S1 (Plastid ribosomal protein S1), Chlamydomonas reinhardtii

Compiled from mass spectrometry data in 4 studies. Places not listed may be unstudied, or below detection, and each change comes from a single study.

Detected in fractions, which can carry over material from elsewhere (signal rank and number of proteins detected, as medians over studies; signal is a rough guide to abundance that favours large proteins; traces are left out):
* cultured cells, membranes | no. 150 of 1800 (1 study)
* cultured cells, thylakoids | no. 190 of 2200 (1 study)
* cultured cells, extracellular vesicles | no. 390 of 1400 (1 study)

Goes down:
* 0.2 M NaCl for 18 h vs time-matched control without added NaCl, in cultures of Chlamydomonas reinhardtii low-starch strain CC-4325 sta1-1 grown in TAP medium: 1.3-fold (n=2)
* 0.2 M NaCl for 18 h vs onset of NaCl stress (0 h), in cultures of Chlamydomonas reinhardtii low-starch strain CC-4325 sta1-1 grown in TAP medium: 1.4-fold (n=2)